# Clint1, Clathrin interactor 1 in Rattus norvegicus

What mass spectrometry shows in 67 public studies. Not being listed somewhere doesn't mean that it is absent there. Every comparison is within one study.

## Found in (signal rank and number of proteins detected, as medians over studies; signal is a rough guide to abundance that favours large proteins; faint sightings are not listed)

- INS-1 cells | #620 of 5000 (1 study)
- submandibular gland | #660 of 4700 (1 study)
- heart primordium | #920 of 7200 (1 study)
- primitive heart tube | #960 of 7100 (1 study)
- kidney tubules | #930 of 5900 (1 study)
- prostate | #770 of 3900 (1 study)
- glomerulus | #1100 of 6200 (1 study)
- cultured neuronal cells | #1100 of 6300 (1 study)
- bronchoalveolar lavage fluid | #490 of 1100 (1 study)
- visual cortex | #680 of 1900 (1 study)
- blood | #580 of 1400 (1 study)
- NR8383 cells | #1200 of 6000 (1 study)
- atrial cardiomyocytes | #1100 of 4400 (1 study)
- INS-1E cells | #1300 of 6300 (2 studies, 1200 to 1400)
- R28 cells | #1100 of 4200 (1 study)
- bone marrow mesenchymal stromal cells | #1500 of 7300 (1 study)
- kidney | #1300 of 5100 (3 studies, 920 to 1600)
- lung | #1700 of 7600 (2 studies, 1600 to 1700)
- neurointermediate lobe of pituitary | #1700 of 7400 (2 studies, 1500 to 1900)
- heart | #1300 of 4400 (5 studies, 550 to 2300)
- right atrium | #1500 of 5700 (1 study)
- thymus | #1300 of 3800 (1 study)
- cardiomyocytes | #1400 of 4200 (2 studies, 1100 to 1700)
- brain | #1600 of 6100 (2 studies, 1300 to 2000)
- colon | #940 of 1800 (1 study)
- liver | #1300 of 3500 (7 studies, 640 to 1800)
- left atrium | #1700 of 5600 (1 study)
- frontal cortex | #1700 of 5800 (2 studies, 1400 to 2000)
- ovary | #1100 of 2400 (1 study)
- medial amygdala | #1600 of 4500 (1 study)
- cardiac fibroblasts | #1200 of 2800 (1 study)
- nucleus accumbens | #1800 of 5900 (2 studies, 1800 to 1900)
- cardiomyocyte-neuron co-culture | #1200 of 2500 (1 study)
- oligodendrocyte precursor cells | #1400 of 3400 (1 study)
- heart left ventricle | #1500 of 3600 (2 studies, 1400 to 1700)
- right ventricle | #1900 of 5300 (1 study)
- cortical neurons | #1500 of 3300 (2 studies, 1100 to 1800)
- RCS cells | #1500 of 3400 (1 study)
- left ventricle | #1900 of 5400 (1 study)
- medial prefrontal cortex | #1800 of 4500 (1 study)
- hippocampus | #1900 of 4600 (8 studies, middle half 1700 to 2000)
- spermatids | #1800 of 4200 (1 study)
- trigeminal ganglion | #2000 of 4800 (1 study)
- spermatocytes | #1900 of 4300 (1 study)
- spinal cord | #2500 of 6700 (2 studies, 2400 to 2600)
- PC12 cells | #1900 of 3700 (2 studies, 1800 to 2000)
- Sertoli cells | #2100 of 4400 (1 study)
- testis | #2100 of 4400 (2 studies, 1800 to 2400)
- neocortex | #1900 of 3300 (1 study)
- cerebellum molecular layer | #2400 of 5100 (1 study)
- cerebellar white matter | #2500 of 4900 (1 study)

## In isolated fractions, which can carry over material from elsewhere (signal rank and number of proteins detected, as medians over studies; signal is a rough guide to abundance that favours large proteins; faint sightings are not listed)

- liver, microsomes | #560 of 5400 (1 study)
- INS-1E cells, nucleus | #830 of 9300 (1 study)
- INS-1E cells, membranes | #1400 of 9300 (1 study)
- frontal cortex, synaptosomes | #1700 of 6700 (1 study)
- INS-1E cells, cytoplasm | #1900 of 6800 (1 study)

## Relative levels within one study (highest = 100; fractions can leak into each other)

- kidney 100, lung 88, testis 53, skeletal muscle 34
- fractions of INS-1E cells: nucleus 100, whole 37, membranes 33, cytoplasm 22

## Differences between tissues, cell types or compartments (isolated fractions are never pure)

- cardiac fibroblasts vs cardiomyocytes — Rattus norvegicus — 1.6× higher (n=3)
- cytoplasm vs total lysate — Rattus norvegicus INS-1E cells — 2.2× lower (n=3)
- nucleus vs total lysate — Rattus norvegicus INS-1E cells — 2.6× higher (n=3)
- leg muscle vs kidney — Rattus norvegicus — 2.5× lower (n=4)
- testis vs kidney — Rattus norvegicus — 1.8× lower (n=4)

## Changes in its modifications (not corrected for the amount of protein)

- S163 and/or S166 phosphorylation (Q6DGF2): thapsigargin vs untreated — differentiated rat L6 myotubes — quantified only in thapsigargin (n=4)